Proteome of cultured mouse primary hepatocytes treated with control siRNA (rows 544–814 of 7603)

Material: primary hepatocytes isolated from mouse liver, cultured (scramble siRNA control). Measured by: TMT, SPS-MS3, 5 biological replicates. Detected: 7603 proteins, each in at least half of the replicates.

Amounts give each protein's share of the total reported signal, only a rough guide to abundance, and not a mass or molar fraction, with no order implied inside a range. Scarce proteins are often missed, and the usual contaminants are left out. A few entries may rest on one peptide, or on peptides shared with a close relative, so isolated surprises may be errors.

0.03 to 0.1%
{"Gene": "Aadat", "Protein name": "Kynurenine/alpha-aminoadipate aminotransferase, mitochondrial"}
{"Gene": "Abcb7", "Protein name": "Iron-sulfur clusters transporter ABCB7, mitochondrial"}
{"Gene": "Abcf2", "Protein name": "ATP-binding cassette sub-family F member 2"}
{"Gene": "Acad9", "Protein name": "Complex I assembly factor ACAD9, mitochondrial"}
{"Gene": "Acsl4", "Protein name": "Long-chain-fatty-acid--CoA ligase 4"}
{"Gene": "Actg1", "Protein name": "Actin, cytoplasmic 2"}
{"Gene": "Actn1", "Protein name": "Alpha-actinin-1"}
{"Gene": "Actr3", "Protein name": "Actin-related protein 3"}
{"Gene": "Ahcyl2", "Protein name": "Putative adenosylhomocysteinase 3"}
{"Gene": "Ahsa1", "Protein name": "Activator of 90 kDa heat shock protein ATPase homolog 1"}
{"Gene": "Amacr", "Protein name": "Alpha-methylacyl-CoA racemase"}
{"Gene": "Amdhd1", "Protein name": "Probable imidazolonepropionase"}
{"Gene": "Anxa4", "Protein name": "Annexin A4"}
{"Gene": "Anxa7", "Protein name": "Annexin A7"}
{"Gene": "Ap2a1", "Protein name": "AP-2 complex subunit alpha-1"}
{"Gene": "Ap2a2", "Protein name": "AP-2 complex subunit alpha-2"}
{"Gene": "Ap2m1", "Protein name": "AP-2 complex subunit mu"}
{"Gene": "Ap3b1", "Protein name": "AP-3 complex subunit beta-1"}
{"Gene": "Ap3d1", "Protein name": "AP-3 complex subunit delta-1"}
{"Gene": "Ascc3", "Protein name": "Activating signal cointegrator 1 complex subunit 3"}
{"Gene": "Atad3a", "Protein name": "ATPase family AAA domain-containing protein 3A"}
{"Gene": "Atic", "Protein name": "Bifunctional purine biosynthesis protein ATIC"}
{"Gene": "Atl3", "Protein name": "Atlastin-3"}
{"Gene": "Bckdha", "Protein name": "2-oxoisovalerate dehydrogenase subunit alpha"}
{"Gene": "Bckdhb", "Protein name": "2-oxoisovalerate dehydrogenase subunit beta, mitochondrial"}
{"Gene": "Bpnt1", "Protein name": "3'(2'),5'-bisphosphate nucleotidase 1"}
{"Gene": "Cap1", "Protein name": "Adenylyl cyclase-associated protein 1"}
{"Gene": "Caprin1", "Protein name": "Caprin-1"}
{"Gene": "Cbs", "Protein name": "Cystathionine beta-synthase"}
{"Gene": "Ccar2", "Protein name": "Cell cycle and apoptosis regulator protein 2"}
{"Gene": "Ccn1", "Protein name": "CCN family member 1"}
{"Gene": "Ces1e", "Protein name": "Carboxylesterase 1E"}
{"Gene": "Chchd3", "Protein name": "MICOS complex subunit Mic19"}
{"Gene": "Chd4", "Protein name": "Chromodomain-helicase-DNA-binding protein 4"}
{"Gene": "Ckap5", "Protein name": "Cytoskeleton-associated protein 5"}
{"Gene": "Clip1", "Protein name": "CAP-Gly domain-containing linker protein 1"}
{"Gene": "Clybl", "Protein name": "Citramalyl-CoA lyase, mitochondrial"}
{"Gene": "Cnn3", "Protein name": "Calponin-3"}
{"Gene": "Cnot1", "Protein name": "CCR4-NOT transcription complex subunit 1"}
{"Gene": "Comt", "Protein name": "Catechol O-methyltransferase"}
{"Gene": "Copg1", "Protein name": "Coatomer subunit gamma-1"}
{"Gene": "Cox4i1", "Protein name": "Cytochrome c oxidase subunit 4 isoform 1, mitochondrial"}
{"Gene": "Cox5a", "Protein name": "Cytochrome c oxidase subunit 5A, mitochondrial"}
{"Gene": "Cox5b", "Protein name": "Cytochrome c oxidase subunit 5B, mitochondrial"}
{"Gene": "Cryz", "Protein name": "Quinone oxidoreductase"}
{"Gene": "Csad", "Protein name": "Cysteine sulfinic acid decarboxylase"}
{"Gene": "Cth", "Protein name": "Cystathionine gamma-lyase"}
{"Gene": "Cul1", "Protein name": "Cullin-1"}
{"Gene": "Cul2", "Protein name": "Cullin-2"}
{"Gene": "Cycs", "Protein name": "Cytochrome c, somatic"}
{"Gene": "Cyp2j5", "Protein name": "Cytochrome P450 2J5"}
{"Gene": "Cyp4f14", "Protein name": "Leukotriene-B4 omega-hydroxylase 3"}
{"Gene": "Cyp4v2", "Protein name": "Cytochrome P450 4V2"}
{"Gene": "Cyp8b1", "Protein name": "7-alpha-hydroxycholest-4-en-3-one 12-alpha-hydroxylase"}
{"Gene": "Dap3", "Protein name": "Small ribosomal subunit protein mS29"}
{"Gene": "Ddb1", "Protein name": "DNA damage-binding protein 1"}
{"Gene": "Ddi2", "Protein name": "Protein DDI1 homolog 2"}
{"Gene": "Ddx17", "Protein name": "Probable ATP-dependent RNA helicase DDX17"}
{"Gene": "Dglucy", "Protein name": "D-glutamate cyclase, mitochondrial"}
{"Gene": "Dhrs7b", "Protein name": "Dehydrogenase/reductase SDR family member 7B"}
{"Gene": "Dnajc13", "Protein name": "DnaJ heat shock protein family (Hsp40) member C13"}
{"Gene": "Dpyd", "Protein name": "Dihydropyrimidine dehydrogenase [NADP(+)]"}
{"Gene": "Dsp", "Protein name": "Desmoplakin"}
{"Gene": "Dstn", "Protein name": "Destrin"}
{"Gene": "Eci1", "Protein name": "Enoyl-CoA delta isomerase 1, mitochondrial"}
{"Gene": "Eci2", "Protein name": "Enoyl-CoA delta isomerase 2"}
{"Gene": "Eef1b", "Protein name": "Elongation factor 1-beta"}
{"Gene": "Eefsec", "Protein name": "Selenocysteine-specific elongation factor"}
{"Gene": "Eif2s3y", "Protein name": "Eukaryotic translation initiation factor 2 subunit 3, Y-linked"}
{"Gene": "Eif3b", "Protein name": "Eukaryotic translation initiation factor 3 subunit B"}
{"Gene": "Eif3d", "Protein name": "Eukaryotic translation initiation factor 3 subunit D"}
{"Gene": "Eif3e", "Protein name": "Eukaryotic translation initiation factor 3 subunit E"}
{"Gene": "Eif3l", "Protein name": "Eukaryotic translation initiation factor 3 subunit L"}
{"Gene": "Eif4a2", "Protein name": "Eukaryotic initiation factor 4A-II"}
{"Gene": "Eif4g2", "Protein name": "Eukaryotic translation initiation factor 4 gamma 2"}
{"Gene": "Eif5a", "Protein name": "Eukaryotic translation initiation factor 5A-1"}
{"Gene": "Eno3", "Protein name": "Beta-enolase"}
{"Gene": "Enpep", "Protein name": "Glutamyl aminopeptidase"}
{"Gene": "Erap1", "Protein name": "Endoplasmic reticulum aminopeptidase 1"}
{"Gene": "Erc1", "Protein name": "ELKS/Rab6-interacting/CAST family member 1"}
{"Gene": "Erp44", "Protein name": "Endoplasmic reticulum resident protein 44"}
{"Gene": "Etf1", "Protein name": "Eukaryotic peptide chain release factor subunit 1"}
{"Gene": "FAM120A", "Protein name": "Constitutive coactivator of PPAR-gamma-like protein 1"}
{"Gene": "Farp1", "Protein name": "FERM, ARHGEF and pleckstrin domain-containing protein 1"}
{"Gene": "Fbl", "Protein name": "rRNA 2'-O-methyltransferase fibrillarin"}
{"Gene": "Fech", "Protein name": "Ferrochelatase, mitochondrial"}
{"Gene": "Fgg", "Protein name": "Fibrinogen gamma chain"}
{"Gene": "Flii", "Protein name": "Protein flightless-1 homolog"}
{"Gene": "Flnc", "Protein name": "Filamin-C"}
{"Gene": "Ftl1", "Protein name": "Ferritin light chain 1"}
{"Gene": "Gars1", "Protein name": "Glycine--tRNA ligase"}
{"Gene": "Gart", "Protein name": "Trifunctional purine biosynthetic protein adenosine-3"}
{"Gene": "Gba1", "Protein name": "Lysosomal acid glucosylceramidase"}
{"Gene": "Gc", "Protein name": "Vitamin D-binding protein"}
{"Gene": "Gcc2", "Protein name": "GRIP and coiled-coil domain-containing protein 2"}
{"Gene": "Gclc", "Protein name": "Glutamate--cysteine ligase catalytic subunit"}
{"Gene": "Gfm1", "Protein name": "Elongation factor G, mitochondrial"}
{"Gene": "Gk", "Protein name": "Glycerol kinase"}
{"Gene": "Glod4", "Protein name": "Glyoxalase domain-containing protein 4"}
{"Gene": "Gmps", "Protein name": "GMP synthase [glutamine-hydrolyzing]"}
{"Gene": "Gnl3", "Protein name": "Guanine nucleotide-binding protein-like 3"}
{"Gene": "Gphn", "Protein name": "Molybdopterin molybdenumtransferase"}
{"Gene": "Grpel1", "Protein name": "GrpE protein homolog 1, mitochondrial"}
{"Gene": "Gsta2", "Protein name": "Glutathione S-transferase A2"}
{"Gene": "Gstm3", "Protein name": "Glutathione S-transferase Mu 3"}
{"Gene": "Gsto1", "Protein name": "Glutathione S-transferase omega-1"}
{"Gene": "Gusb", "Protein name": "Beta-glucuronidase"}
{"Gene": "H1-0", "Protein name": "Histone H1.0"}
{"Gene": "H1-4", "Protein name": "Histone H1.4"}
{"Gene": "H1-5", "Protein name": "Histone H1.5"}
{"Gene": "H2ax", "Protein name": "Histone H2AX"}
{"Gene": "H3c2", "Protein name": "Histone H3.2"}
{"Gene": "Hagh", "Protein name": "Hydroxyacylglutathione hydrolase, mitochondrial"}
{"Gene": "Heatr1", "Protein name": "HEAT repeat-containing 1"}
{"Gene": "Helz2", "Protein name": "3'-5' exoribonuclease HELZ2"}
{"Gene": "Hint2", "Protein name": "Adenosine 5'-monophosphoramidase HINT2"}
{"Gene": "Hip1r", "Protein name": "Huntingtin-interacting protein 1-related protein"}
{"Gene": "Hmgcl", "Protein name": "Hydroxymethylglutaryl-CoA lyase, mitochondrial"}
{"Gene": "Hmgcs1", "Protein name": "Hydroxymethylglutaryl-CoA synthase, cytoplasmic"}
{"Gene": "Hnrnpa2b1", "Protein name": "Heterogeneous nuclear ribonucleoproteins A2/B1"}
{"Gene": "Hoga1", "Protein name": "4-hydroxy-2-oxoglutarate aldolase, mitochondrial"}
{"Gene": "Hsd17b6", "Protein name": "17-beta-hydroxysteroid dehydrogenase type 6"}
{"Gene": "Hsd3b2", "Protein name": "3 beta-hydroxysteroid dehydrogenase/Delta 5-->4-isomerase type 2"}
{"Gene": "Hsd3b5", "Protein name": "NADPH-dependent 3-keto-steroid reductase Hsd3b5"}
{"Gene": "Hspb1", "Protein name": "Heat shock protein beta-1"}
{"Gene": "Hsph1", "Protein name": "Heat shock protein 105 kDa"}
{"Gene": "Huwe1", "Protein name": "E3 ubiquitin-protein ligase HUWE1"}
{"Gene": "Idh3a", "Protein name": "Isocitrate dehydrogenase [NAD] subunit alpha, mitochondrial"}
{"Gene": "Idh3b", "Protein name": "Isocitrate dehydrogenase"}
{"Gene": "Inmt", "Protein name": "Indolethylamine N-methyltransferase"}
{"Gene": "Isoc2a", "Protein name": "Isochorismatase domain-containing protein 2A"}
{"Gene": "Itpr1", "Protein name": "Inositol 1,4,5-trisphosphate-gated calcium channel ITPR1"}
{"Gene": "Itpr2", "Protein name": "Inositol 1,4,5-trisphosphate-gated calcium channel ITPR2"}
{"Gene": "Kars1", "Protein name": "Lysine--tRNA ligase"}
{"Gene": "Khk", "Protein name": "Ketohexokinase"}
{"Gene": "Kif5b", "Protein name": "Kinesin-1 heavy chain"}
{"Gene": "Kpnb1", "Protein name": "Importin subunit beta-1"}
{"Gene": "Ktn1", "Protein name": "Kinectin"}
{"Gene": "Lactb", "Protein name": "Serine beta-lactamase-like protein LACTB, mitochondrial"}
{"Gene": "Lactb2", "Protein name": "Endoribonuclease LACTB2"}
{"Gene": "Lasp1", "Protein name": "LIM and SH3 domain protein 1"}
{"Gene": "Lcp1", "Protein name": "Plastin-2"}
{"Gene": "Ldhd", "Protein name": "Probable D-lactate dehydrogenase, mitochondrial"}
{"Gene": "Lman2", "Protein name": "Vesicular integral-membrane protein VIP36"}
{"Gene": "Lmnb2", "Protein name": "Lamin-B2"}
{"Gene": "Lta4h", "Protein name": "Leukotriene A-4 hydrolase"}
{"Gene": "Manf", "Protein name": "Mesencephalic astrocyte-derived neurotrophic factor"}
{"Gene": "Maoa", "Protein name": "Amine oxidase [flavin-containing] A"}
{"Gene": "Mars1", "Protein name": "Methionine--tRNA ligase, cytoplasmic"}
{"Gene": "Matr3", "Protein name": "Matrin-3"}
{"Gene": "Mlec", "Protein name": "Malectin"}
{"Gene": "Mmaa", "Protein name": "Methylmalonic aciduria type A homolog, mitochondrial"}
{"Gene": "Mov10", "Protein name": "Putative helicase MOV-10"}
{"Gene": "Mpst", "Protein name": "3-mercaptopyruvate sulfurtransferase"}
{"Gene": "Mtdh", "Protein name": "Protein LYRIC"}
{"Gene": "Mup2", "Protein name": "Major urinary protein 2"}
{"Gene": "Ndrg2", "Protein name": "Protein NDRG2"}
{"Gene": "Ndufa12", "Protein name": "NADH dehydrogenase [ubiquinone] 1 alpha subcomplex subunit 12"}
{"Gene": "Ndufa6", "Protein name": "NADH dehydrogenase [ubiquinone] 1 alpha subcomplex subunit 6"}
{"Gene": "Ndufc2", "Protein name": "NADH dehydrogenase [ubiquinone] 1 subunit C2"}
{"Gene": "Ndufs4", "Protein name": "NADH dehydrogenase [ubiquinone] iron-sulfur protein 4, mitochondrial"}
{"Gene": "Nipsnap1", "Protein name": "Protein NipSnap homolog 1"}
{"Gene": "Nme1", "Protein name": "Nucleoside diphosphate kinase A"}
{"Gene": "Nolc1", "Protein name": "Nucleolar and coiled-body phosphoprotein 1"}
{"Gene": "Npm1", "Protein name": "Nucleophosmin"}
{"Gene": "Nudc", "Protein name": "Nuclear migration protein nudC"}
{"Gene": "Nudt12", "Protein name": "NAD-capped RNA hydrolase NUDT12"}
{"Gene": "Numa1", "Protein name": "Nuclear mitotic apparatus protein 1"}
{"Gene": "Nup98", "Protein name": "Nuclear pore complex protein Nup98-Nup96"}
{"Gene": "Oat", "Protein name": "Ornithine aminotransferase, mitochondrial"}
{"Gene": "Ogfr", "Protein name": "Opioid growth factor receptor"}
{"Gene": "Pacsin2", "Protein name": "Protein kinase C and casein kinase substrate in neurons protein 2"}
{"Gene": "Pcyox1", "Protein name": "Prenylcysteine oxidase 1"}
{"Gene": "Pdcd11", "Protein name": "Protein RRP5 homolog"}
{"Gene": "Pdhb", "Protein name": "Pyruvate dehydrogenase E1 component subunit beta, mitochondrial"}
{"Gene": "Pdia6", "Protein name": "Protein disulfide-isomerase A6"}
{"Gene": "Pdzk1", "Protein name": "Na(+)/H(+) exchange regulatory cofactor NHE-RF3"}
{"Gene": "Pecr", "Protein name": "Peroxisomal trans-2-enoyl-CoA reductase"}
{"Gene": "Pex14", "Protein name": "Peroxisomal membrane protein PEX14"}
{"Gene": "Pgk2", "Protein name": "Phosphoglycerate kinase 2"}
{"Gene": "Pnpt1", "Protein name": "Polyribonucleotide nucleotidyltransferase 1, mitochondrial"}
{"Gene": "Polr2a", "Protein name": "DNA-directed RNA polymerase II subunit RPB1"}
{"Gene": "Ppa1", "Protein name": "Inorganic pyrophosphatase"}
{"Gene": "Ppa2", "Protein name": "Inorganic pyrophosphatase 2, mitochondrial"}
{"Gene": "Ppid", "Protein name": "Peptidyl-prolyl cis-trans isomerase D"}
{"Gene": "Ppl", "Protein name": "Periplakin"}
{"Gene": "Ppp2r1a", "Protein name": "Serine/threonine-protein phosphatase 2A 65 kDa regulatory subunit A alpha isoform"}
{"Gene": "Prdx3", "Protein name": "Thioredoxin-dependent peroxide reductase, mitochondrial"}
{"Gene": "Prdx4", "Protein name": "Peroxiredoxin-4"}
{"Gene": "Prkar2a", "Protein name": "Protein kinase, cAMP dependent regulatory, type II alpha"}
{"Gene": "Prrc2c", "Protein name": "Protein PRRC2C"}
{"Gene": "Psma6", "Protein name": "Proteasome subunit alpha type-6"}
{"Gene": "Psmc3", "Protein name": "26S proteasome regulatory subunit 6A"}
{"Gene": "Psmc4", "Protein name": "26S proteasome regulatory subunit 6B"}
{"Gene": "Psmd11", "Protein name": "26S proteasome non-ATPase regulatory subunit 11"}
{"Gene": "Psmd13", "Protein name": "26S proteasome non-ATPase regulatory subunit 13"}
{"Gene": "Psme1", "Protein name": "Proteasome activator complex subunit 1"}
{"Gene": "Ptcd3", "Protein name": "Small ribosomal subunit protein mS39"}
{"Gene": "Q91V76", "Protein name": "Ester hydrolase C11orf54 homolog"}
{"Gene": "Rab11b", "Protein name": "Ras-related protein Rab-11B"}
{"Gene": "Rab14", "Protein name": "Ras-related protein Rab-14"}
{"Gene": "Rabggta", "Protein name": "Geranylgeranyl transferase type-2 subunit alpha"}
{"Gene": "Ran", "Protein name": "GTP-binding nuclear protein Ran"}
{"Gene": "Rangap1", "Protein name": "Ran GTPase-activating protein 1"}
{"Gene": "Retsat", "Protein name": "All-trans-retinol 13,14-reductase"}
{"Gene": "Rgn", "Protein name": "Regucalcin"}
{"Gene": "Rnh1", "Protein name": "Ribonuclease inhibitor"}
{"Gene": "Rpl13a", "Protein name": "Large ribosomal subunit protein uL13"}
{"Gene": "Rpl15", "Protein name": "Large ribosomal subunit protein eL15"}
{"Gene": "Rpl17", "Protein name": "Large ribosomal subunit protein uL22"}
{"Gene": "Rpl21", "Protein name": "Large ribosomal subunit protein eL21"}
{"Gene": "Rpl24", "Protein name": "Large ribosomal subunit protein eL24"}
{"Gene": "Rpl30", "Protein name": "Large ribosomal subunit protein eL30"}
{"Gene": "Rpl35a", "Protein name": "Large ribosomal subunit protein eL33"}
{"Gene": "Rpl36a", "Protein name": "Large ribosomal subunit protein eL42"}
{"Gene": "Rpl6", "Protein name": "Large ribosomal subunit protein eL6"}
{"Gene": "Rpl8", "Protein name": "Large ribosomal subunit protein uL2"}
{"Gene": "Rpl9", "Protein name": "Large ribosomal subunit protein uL6"}
{"Gene": "Rps11", "Protein name": "Small ribosomal subunit protein uS17"}
{"Gene": "Rps12", "Protein name": "40S ribosomal protein S12"}
{"Gene": "Rps13", "Protein name": "Small ribosomal subunit protein uS15"}
{"Gene": "Rps16", "Protein name": "Small ribosomal subunit protein uS9"}
{"Gene": "Rps19", "Protein name": "Small ribosomal subunit protein eS19"}
{"Gene": "Rps23", "Protein name": "Small ribosomal subunit protein uS12"}
{"Gene": "Rps24", "Protein name": "Small ribosomal subunit protein eS24"}
{"Gene": "Rps25", "Protein name": "Small ribosomal subunit protein eS25"}
{"Gene": "Rtn4", "Protein name": "Reticulon-4"}
{"Gene": "Sds", "Protein name": "L-serine dehydratase/L-threonine deaminase"}
{"Gene": "Sec14l2", "Protein name": "SEC14-like protein 2"}
{"Gene": "Sec16a", "Protein name": "Protein transport protein Sec16A"}
{"Gene": "Sec23a", "Protein name": "Protein transport protein Sec23A"}
{"Gene": "Septin9", "Protein name": "Septin-9"}
{"Gene": "Serpina1b", "Protein name": "Alpha-1-antitrypsin 1-2"}
{"Gene": "Serpina3k", "Protein name": "Serine protease inhibitor A3K"}
{"Gene": "Sf3a1", "Protein name": "Splicing factor 3A subunit 1"}
{"Gene": "Sf3b2", "Protein name": "Splicing factor 3B subunit 2"}
{"Gene": "Slc25a31", "Protein name": "ADP/ATP translocase 4"}
{"Gene": "Sntb1", "Protein name": "Beta-1-syntrophin"}
{"Gene": "Sorbs2", "Protein name": "Sorbin and SH3 domain-containing protein 2"}
{"Gene": "Spag9", "Protein name": "C-Jun-amino-terminal kinase-interacting protein 4"}
{"Gene": "Spr", "Protein name": "Sepiapterin reductase"}
{"Gene": "Srp68", "Protein name": "Signal recognition particle subunit SRP68"}
{"Gene": "Srp72", "Protein name": "Signal recognition particle subunit SRP72"}
{"Gene": "Srpra", "Protein name": "Signal recognition particle receptor subunit alpha"}
{"Gene": "Srprb", "Protein name": "Signal recognition particle receptor subunit beta"}
{"Gene": "Strap", "Protein name": "Serine-threonine kinase receptor-associated protein"}
{"Gene": "Suox", "Protein name": "Sulfite oxidase, mitochondrial"}
{"Gene": "Supt5h", "Protein name": "Transcription elongation factor SPT5"}
{"Gene": "Svil", "Protein name": "Supervillin"}
{"Gene": "Tecr", "Protein name": "Very-long-chain enoyl-CoA reductase"}
{"Gene": "Top2b", "Protein name": "DNA topoisomerase 2-beta"}
{"Gene": "Txn", "Protein name": "Thioredoxin"}
{"Gene": "Txndc5", "Protein name": "Thioredoxin domain-containing protein 5"}
{"Gene": "Uba6", "Protein name": "Ubiquitin-like modifier-activating enzyme 6"}
{"Gene": "Ubc", "Protein name": "Polyubiquitin-C"}
{"Gene": "Ufl1", "Protein name": "E3 UFM1-protein ligase 1"}
{"Gene": "Ugt3a1", "Protein name": "UDP-glucuronosyltransferase 3A1"}
{"Gene": "Upf1", "Protein name": "Regulator of nonsense transcripts 1"}
{"Gene": "Usp7", "Protein name": "Ubiquitin carboxyl-terminal hydrolase 7"}
{"Gene": "Vapa", "Protein name": "Vesicle-associated membrane protein-associated protein A"}
{"Gene": "Vapb", "Protein name": "Vesicle-associated membrane protein-associated protein B"}
{"Gene": "Vps13c", "Protein name": "Intermembrane lipid transfer protein VPS13C"}
{"Gene": "Vps35", "Protein name": "Vacuolar protein sorting-associated protein 35"}
{"Gene": "Vwa5a", "Protein name": "von Willebrand factor A domain-containing protein 5A"}
{"Gene": "Xpnpep1", "Protein name": "Xaa-Pro aminopeptidase 1"}
{"Gene": "Xpo1", "Protein name": "Exportin-1"}
{"Gene": "Yars", "Protein name": "Tyrosine--tRNA ligase"}
{"Gene": "Ywhag", "Protein name": "14-3-3 protein gamma"}
{"Gene": "Ywhah", "Protein name": "14-3-3 protein eta"}
{"Gene": "Ywhaz", "Protein name": "14-3-3 protein zeta/delta"}
{"Gene": "Zyx", "Protein name": "Zyxin"}